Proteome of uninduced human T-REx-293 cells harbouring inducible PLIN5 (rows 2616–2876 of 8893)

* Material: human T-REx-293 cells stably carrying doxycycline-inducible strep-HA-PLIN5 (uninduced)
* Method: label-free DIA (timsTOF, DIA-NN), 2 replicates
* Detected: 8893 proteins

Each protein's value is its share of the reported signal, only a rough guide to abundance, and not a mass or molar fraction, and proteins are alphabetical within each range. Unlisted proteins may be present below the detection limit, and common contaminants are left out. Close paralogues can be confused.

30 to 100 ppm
Protein AATF (AATF) [Q9NY61]; Cytoplasmic aconitate hydratase (ACO1) [P21399]; Peroxisomal acyl-coenzyme A oxidase 1 (ACOX1) [Q15067]; Alpha-actinin-2 (ACTN2) [P35609]; Anoctamin-6 (ANO6) [Q4KMQ2]; AP-1 complex subunit sigma-2 (AP1S2) [P56377]; AP-2 complex subunit alpha-2 (AP2A2) [O94973]; Arfaptin-1 (ARFIP1) [P53367]; Arginase-2, mitochondrial (ARG2) [P78540]; ADP-ribosylation factor-like protein 8B (ARL8B) [Q9NVJ2]; Actin-related protein 2/3 complex subunit 1A (ARPC1A) [Q92747]; Atlastin-2 (ATL2) [Q8NHH9]; V-type proton ATPase subunit C 1 (ATP6V1C1) [P21283]; Transcriptional regulator ATRX (ATRX) [P46100]; BAG family molecular chaperone regulator 5 (BAG5) [Q9UL15]; Breakpoint cluster region protein (BCR) [P11274].
Mitochondrial chaperone BCS1 (BCS1L) [Q9Y276]; Bromodomain-containing protein 4 (BRD4) [O60885]; TATA-binding protein-associated factor 172 (BTAF1) [O14981]; Uncharacterized protein C19orf47 (C19orf47) [Q8N9M1]; UPF0688 protein C1orf174 (C1orf174) [Q8IYL3]; Caspase-8 (CASP8) [Q14790]; E3 ubiquitin-protein ligase CBL (CBL) [P22681]; Coiled-coil domain-containing protein 134 (CCDC134) [Q9H6E4]; Cyclin-T1 (CCNT1) [O60563]; Cyclin-dependent kinase 7 (CDK7) [P50613]; Centrosomal protein of 170 kDa (CEP170) [Q5SW79]; Centrin-2 (CETN2) [P41208]; Craniofacial development protein 1 (CFDP1) [Q9UEE9]; Chromodomain-helicase-DNA-binding protein 1 (CHD1) [O14646]; Charged multivesicular body protein 2a (CHMP2A) [O43633]; Charged multivesicular body protein 2b (CHMP2B) [Q9UQN3].
Cyclin-dependent kinases regulatory subunit 1 (CKS1B) [P61024]; CCR4-NOT transcription complex subunit 10 (CNOT10) [Q9H9A5]; COP9 signalosome complex subunit 7a (COPS7A) [Q9UBW8]; 2-methoxy-6-polyprenyl-1,4-benzoquinol methylase, mitochondrial (COQ5) [Q5HYK3]; Atypical kinase COQ8B, mitochondrial (COQ8B) [Q96D53]; Heme A synthase COX15 (COX15) [Q7KZN9]; Serine/threonine-protein phosphatase CPPED1 (CPPED1) [Q9BRF8]; Adapter molecule crk (CRK) [P46108]; Cleavage stimulation factor subunit 1 (CSTF1) [Q05048]; Cathepsin B (CTSB) [P07858]; NADH-cytochrome b5 reductase 1 (CYB5R1) [Q9UHQ9]; Dynactin subunit 5 (DCTN5) [Q9BTE1]; DCN1-like protein 1 (DCUN1D1) [Q96GG9]; Probable ATP-dependent RNA helicase DDX49 (DDX49) [Q9Y6V7]; Probable ATP-dependent RNA helicase DHX40 (DHX40) [Q8IX18]; Death-inducer obliterator 1 (DIDO1) [Q9BTC0].
DNA methyltransferase 1-associated protein 1 (DMAP1) [Q9NPF5]; DnaJ homolog subfamily A member 4 (DNAJA4) [Q8WW22]; DnaJ homolog subfamily C member 10 (DNAJC10) [Q8IXB1]; DnaJ homolog subfamily C member 16 (DNAJC16) [Q9Y2G8]; Dr1-associated corepressor (DRAP1) [Q14919]; Dynein light chain Tctex-type 1 (DYNLT1) [P63172]; Nondiscriminating glutamyl-tRNA synthetase EARS2, mitochondrial (EARS2) [Q5JPH6]; Erythroid differentiation-related factor 1 (EDRF1) [Q3B7T1]; Eukaryotic initiation factor 4A-II (EIF4A2) [Q14240]; ELMO domain-containing protein 2 (ELMOD2) [Q8IZ81]; Elongin-A (ELOA) [Q14241]; Elongator complex protein 2 (ELP2) [Q6IA86]; ER membrane protein complex subunit 10 (EMC10) [Q5UCC4]; Ephrin type-A receptor 2 (EPHA2) [P29317]; Endoplasmic reticulum-Golgi intermediate compartment protein 2 (ERGIC2) [Q96RQ1]; Extended synaptotagmin-2 (ESYT2) [A0FGR8].
Constitutive coactivator of PPAR-gamma-like protein 1 (FAM120A) [Q9NZB2]; Protein FAM199X (FAM199X) [Q6PEV8]; FAST kinase domain-containing protein 2, mitochondrial (FASTKD2) [Q9NYY8]; rRNA-processing protein FCF1 homolog (FCF1) [Q9Y324]; NADPH:adrenodoxin oxidoreductase, mitochondrial (FDXR) [P22570]; Protein flightless-1 homolog (FLII) [Q13045]; Tissue alpha-L-fucosidase (FUCA1) [P04066]; FUN14 domain-containing protein 2 (FUNDC2) [Q9BWH2]; Lysosomal alpha-glucosidase (GAA) [P10253]; Lysosomal acid glucosylceramidase (GBA1) [P04062]; Glutaryl-CoA dehydrogenase, mitochondrial (GCDH) [Q92947]; Intron Large complex component GCFC2 (GCFC2) [P16383]; Gem-associated protein 2 (GEMIN2) [O14893]; Ribosome-releasing factor 2, mitochondrial (GFM2) [Q969S9]; GDP-mannose 4,6 dehydratase (GMDS) [O60547]; Guanine nucleotide-binding protein-like 3-like protein (GNL3L) [Q9NVN8].
Glucosamine 6-phosphate N-acetyltransferase (GNPNAT1) [Q96EK6]; Golgin subfamily A member 3 (GOLGA3) [Q08378]; Golgin subfamily A member 4 (GOLGA4) [Q13439]; Vesicle transport protein GOT1B (GOLT1B) [Q9Y3E0]; Golgi SNAP receptor complex member 1 (GOSR1) [O95249]; GPI-anchor transamidase component GPAA1 (GPAA1) [O43292]; Protein GPR108 (GPR108) [Q9NPR9]; Phospholipid hydroperoxide glutathione peroxidase GPX4 (GPX4) [P36969]; Glycogen synthase kinase-3 alpha (GSK3A) [P49840]; Glutathione synthetase (GSS) [P48637]; Transcription initiation factor IIB (GTF2B) [Q00403]; General transcription factor 3C polypeptide 3 (GTF3C3) [Q9Y5Q9]; General transcription factor 3C polypeptide 4 (GTF3C4) [Q9UKN8]; G2 and S phase-expressed protein 1 (GTSE1) [Q9NYZ3]; HAUS augmin-like complex subunit 5 (HAUS5) [O94927]; HCLS1-associated protein X-1 (HAX1) [O00165].
3-hydroxyisobutyryl-CoA hydrolase, mitochondrial (HIBCH) [Q6NVY1]; Protein Hikeshi (HIKESHI) [Q53FT3]; HLA class I histocompatibility antigen, B alpha chain (HLA-B) [P01889]; Heterogeneous nuclear ribonucleoprotein L-like (HNRNPLL) [Q8WVV9]; Iron-sulfur cluster assembly factor IBA57, mitochondrial (IBA57) [Q5T440]; Interferon-related developmental regulator 2 (IFRD2) [Q12894]; Inositol monophosphatase 1 (IMPA1) [P29218]; Phosphatidylinositol 3,4,5-trisphosphate 5-phosphatase 2 (INPPL1) [O15357]; Importin-11 (IPO11) [Q9UI26]; Ras GTPase-activating-like protein IQGAP2 (IQGAP2) [Q13576]; Pre-mRNA-splicing factor ISY1 homolog (ISY1) [Q9ULR0]; Protein IWS1 homolog (IWS1) [Q96ST2]; Histone acetyltransferase KAT7 (KAT7) [O95251]; Uncharacterized protein KIAA2013 (KIAA2013) [Q8IYS2]; Kinesin-like protein KIF1A (KIF1A) [Q12756]; Kinesin-like protein KIF22 (KIF22) [Q14807].
Kinesin light chain 4 (KLC4) [Q9NSK0]; Leucine carboxyl methyltransferase 1 (LCMT1) [Q9UIC8]; Lipid droplet-associated hydrolase (LDAH) [Q9H6V9]; Inner nuclear membrane protein Man1 (LEMD3) [Q9Y2U8]; RNA polymerase-associated protein LEO1 (LEO1) [Q8WVC0]; Lipolysis-stimulated lipoprotein receptor (LSR) [Q86X29]; Microtubule-actin cross-linking factor 1, isoforms 1/2/3/4/5 (MACF1) [Q9UPN3]; Membrane-associated guanylate kinase, WW and PDZ domain-containing protein 1 (MAGI1) [Q96QZ7]; Mitogen-activated protein kinase 3 (MAPK3) [P27361]; E3 ubiquitin-protein ligase MARCHF5 (MARCHF5) [Q9NX47]; DNA helicase MCM8 (MCM8) [Q9UJA3]; Mediator of RNA polymerase II transcription subunit 1 (MED1) [Q15648]; Mediator of RNA polymerase II transcription subunit 24 (MED24) [O75448]; Microsomal glutathione S-transferase 1 (MGST1) [P10620]; Melanoma inhibitory activity protein 2 (MIA2) [Q96PC5]; E3 ubiquitin-protein ligase makorin-2 (MKRN2) [Q9H000].
MMS19 nucleotide excision repair protein homolog (MMS19) [Q96T76]; Protein MON2 homolog (MON2) [Q7Z3U7]; Mitochondrial pyruvate carrier 1 (MPC1) [Q9Y5U8]; M-phase phosphoprotein 6 (MPHOSPH6) [Q99547]; Large ribosomal subunit protein bL17m (MRPL17) [Q9NRX2]; Large ribosomal subunit protein bL28m (MRPL28) [Q13084]; Large ribosomal subunit protein uL3m (MRPL3) [P09001]; Large ribosomal subunit protein uL29m (MRPL47) [Q9HD33]; Large ribosomal subunit protein mL50 (MRPL50) [Q8N5N7]; Small ribosomal subunit protein mS25 (MRPS25) [P82663]; Methionine synthase reductase (MTRR) [Q9UBK8]; N-alpha-acetyltransferase 16, NatA auxiliary subunit (NAA16) [Q6N069]; NAD kinase 2, mitochondrial (NADK2) [Q4G0N4]; Nuclear cap-binding protein subunit 2 (NCBP2) [P52298]; NADH dehydrogenase [ubiquinone] 1 alpha subcomplex subunit 11 (NDUFA11) [Q86Y39]; Adaptin ear-binding coat-associated protein 2 (NECAP2) [Q9NVZ3].
Negative elongation factor A (NELFA) [Q9H3P2]; Protein NipSnap homolog 3A (NIPSNAP3A) [Q9UFN0]; Cytosolic purine 5'-nucleotidase (NT5C2) [P49902]; Nucleoporin NUP42 (NUP42) [O15504]; Nucleoporin p58/p45 (NUP58) [Q9BVL2]; Nucleoredoxin (NXN) [Q6DKJ4]; OCIA domain-containing protein 2 (OCIAD2) [Q56VL3]; Opioid growth factor receptor (OGFR) [Q9NZT2]; Dynamin-like GTPase OPA1, mitochondrial (OPA1) [O60313]; Origin recognition complex subunit 5 (ORC5) [O43913]; Osteoclast-stimulating factor 1 (OSTF1) [Q92882]; p21-activated protein kinase-interacting protein 1 (PAK1IP1) [Q9NWT1]; 4'-phosphopantetheine phosphatase (PANK4) [Q9NVE7]; Poly(A)-specific ribonuclease PARN (PARN) [O95453]; Protein PBDC1 (PBDC1) [Q9BVG4]; Protein polybromo-1 (PBRM1) [Q86U86].
PCI domain-containing protein 2 (PCID2) [Q5JVF3]; p53 and DNA damage-regulated protein 1 (PDRG1) [Q9NUG6]; Peflin (PEF1) [Q9UBV8]; PHD finger protein 10 (PHF10) [Q8WUB8]; PHD and RING finger domain-containing protein 1 (PHRF1) [Q9P1Y6]; GPI-anchor transamidase (PIGK) [Q92643]; Phosphatidylinositol 5-phosphate 4-kinase type-2 gamma (PIP4K2C) [Q8TBX8]; Serine/threonine-protein kinase N1 (PKN1) [Q16512]; 1-phosphatidylinositol 4,5-bisphosphate phosphodiesterase gamma-1 (PLCG1) [P19174]; Pleckstrin homology domain-containing family F member 1 (PLEKHF1) [Q96S99]; Procollagen-lysine,2-oxoglutarate 5-dioxygenase 2 (PLOD2) [O00469]; Multifunctional procollagen lysine hydroxylase and glycosyltransferase LH3 (PLOD3) [O60568]; Pogo transposable element with ZNF domain (POGZ) [Q7Z3K3]; DNA-directed RNA polymerase I subunit RPA2 (POLR1B) [Q9H9Y6]; DNA-directed RNA polymerase III subunit RPC3 (POLR3C) [Q9BUI4]; DNA-directed RNA polymerase, mitochondrial (POLRMT) [O00411].
Periphilin-1 (PPHLN1) [Q8NEY8]; Peptidyl-prolyl cis-trans isomerase E (PPIE) [Q9UNP9]; Protein regulator of cytokinesis 1 (PRC1) [O43663]; Protein kinase C iota type (PRKCI) [P41743]; Pre-mRNA-splicing factor 38B (PRPF38B) [Q5VTL8]; Phosphoribosyl pyrophosphate synthase-associated protein 1 (PRPSAP1) [Q14558]; Prostaglandin E synthase 2 (PTGES2) [Q9H7Z7]; Prostaglandin F2 receptor negative regulator (PTGFRN) [Q9P2B2]; Rab-like protein 3 (RABL3) [Q5HYI8]; UV excision repair protein RAD23 homolog A (RAD23A) [P54725]; Ran-binding protein 10 (RANBP10) [Q6VN20]; REST corepressor 1 (RCOR1) [Q9UKL0]; All-trans-retinol 13,14-reductase (RETSAT) [Q6NUM9]; RNA exonuclease 4 (REXO4) [Q9GZR2]; Rho-related GTP-binding protein RhoG (RHOG) [P84095]; Serine/threonine-protein kinase RIO1 (RIOK1) [Q9BRS2].
Ribonuclease H2 subunit C (RNASEH2C) [Q8TDP1]; E3 ubiquitin-protein ligase RING2 (RNF2) [Q99496]; E3 ubiquitin-protein ligase BRE1B (RNF40) [O75150]; Ras-related GTP-binding protein A (RRAGA) [Q7L523]; Ras-related protein R-Ras2 (RRAS2) [P62070]; Ribosomal RNA-processing protein 8 (RRP8) [O43159]; Probable ribosome biogenesis protein RLP24 (RSL24D1) [Q9UHA3]; Replication termination factor 2 (RTF2) [Q9BY42]; Protein S100-A10 (S100A10) [P60903]; Saccharopine dehydrogenase-like oxidoreductase (SCCPDH) [Q8NBX0]; Protein scribble homolog (SCRIB) [Q14160]; Secernin-1 (SCRN1) [Q12765]; Methanethiol oxidase (SELENBP1) [Q13228]; Actin-histidine N-methyltransferase (SETD3) [Q86TU7]; Splicing factor 3B subunit 5 (SF3B5) [Q9BWJ5]; Endophilin-B2 (SH3GLB2) [Q9NR46].
Serine hydroxymethyltransferase, cytosolic (SHMT1) [P34896]; NAD-dependent protein deacetylase sirtuin-2 (SIRT2) [Q8IXJ6]; Spindle and kinetochore-associated protein 3 (SKA3) [Q8IX90]; Pre-mRNA-splicing factor SLU7 (SLU7) [O95391]; SWI/SNF-related matrix-associated actin-dependent regulator of chromatin subfamily B member 1 (SMARCB1) [Q12824]; Structural maintenance of chromosomes protein 5 (SMC5) [Q8IY18]; SNARE-associated protein Snapin (SNAPIN) [O95295]; Beta-2-syntrophin (SNTB2) [Q13425]; Sorting nexin-12 (SNX12) [Q9UMY4]; Spastin (SPAST) [Q9UBP0]; Sepiapterin reductase (SPR) [P35270]; Serine palmitoyltransferase 1 (SPTLC1) [O15269]; Steroid receptor RNA activator 1 (SRA1) [Q9HD15]; Signal transducer and activator of transcription 3 (STAT3) [P40763]; Serine/threonine-protein kinase 26 (STK26) [Q9P289]; Serine/threonine-protein kinase 4 (STK4) [Q13043].
Syntaxin-4 (STX4) [Q12846]; Surfeit locus protein 1 (SURF1) [Q15526]; TGF-beta-activated kinase 1 and MAP3K7-binding protein 1 (TAB1) [Q15750]; Deoxyribonuclease TATDN1 (TATDN1) [Q6P1N9]; Transducin beta-like protein 2 (TBL2) [Q9Y4P3]; Telomere length regulation protein TEL2 homolog (TELO2) [Q9Y4R8]; Telomeric repeat-binding factor 2-interacting protein 1 (TERF2IP) [Q9NYB0]; Dimethyladenosine transferase 2, mitochondrial (TFB2M) [Q9H5Q4]; THO complex subunit 1 (THOC1) [Q96FV9]; tRNA (guanine(6)-N(2))-methyltransferase THUMP3 (THUMPD3) [Q9BV44]; Tight junction protein 2 (TJP2) [Q9UDY2]; Transmembrane protein 160 (TMEM160) [Q9NX00]; Transmembrane protein 263 (TMEM263) [Q8WUH6]; Thiol S-methyltransferase TMT1A (TMT1A) [Q9H8H3]; Torsin-1A (TOR1A) [O14656]; TP53-binding protein 1 (TP53BP1) [Q12888].
Tripeptidyl-peptidase 1 (TPP1) [O14773]; Tumor protein p63-regulated gene 1-like protein (TPRG1L) [Q5T0D9]; Targeting protein for Xklp2 (TPX2) [Q9ULW0]; Trafficking protein particle complex subunit 3 (TRAPPC3) [O43617]; Pseudouridylate synthase TRUB1 (TRUB1) [Q8WWH5]; Tetratricopeptide repeat protein 4 (TTC4) [O95801]; Dual specificity protein kinase TTK (TTK) [P33981]; Gamma-tubulin complex component 2 (TUBGCP2) [Q9BSJ2]; Twinfilin-2 (TWF2) [Q6IBS0]; Thioredoxin, mitochondrial (TXN2) [Q99757]; Ubiquitin-like modifier-activating enzyme 6 (UBA6) [A0AVT1]; Ubiquitin-conjugating enzyme E2 Z (UBE2Z) [Q9H832]; UDP-glucose 6-dehydrogenase (UGDH) [O60701]; Regulator of nonsense transcripts 2 (UPF2) [Q9HAU5]; Regulator of nonsense transcripts 3B (UPF3B) [Q9BZI7]; Ubiquinol-cytochrome c reductase complex assembly factor 1 (UQCC1) [Q9NVA1].
Something about silencing protein 10 (UTP3) [Q9NQZ2]; Vacuolar protein sorting-associated protein 33A (VPS33A) [Q96AX1]; YEATS domain-containing protein 4 (YEATS4) [O95619]; Transcriptional repressor protein YY1 (YY1) [P25490]; Zinc finger CCCH domain-containing protein 7B (ZC3H7B) [Q9UGR2].